Ms4a6d Membrane-spanning 4-domains subfamily A member 6D in Mus musculus

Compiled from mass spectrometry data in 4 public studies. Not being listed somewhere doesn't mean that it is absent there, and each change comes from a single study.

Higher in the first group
Compound 27 Elovl1 inhibitor (7 days) vs vehicle [membrane fraction of bone marrow cells from INR leukemic mice co-cultured with bone marrow endothelial cells]: 3× (n=3)
LPS (10 ng/ml, 24 h) vs untreated [bone marrow-derived macrophages differentiated in vitro with M-CSF from C57BL/6J mice]: 5.2× (n=4)
IFN-γ activation vs resting [phagosomes isolated from RAW264.7 mouse macrophages]: quantified only in IFN-γ (n=3)

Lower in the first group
anti-IL-17RA antibody vs vehicle gel, both with imiquimod [back skin of adult mice]: 1.7× (n=6)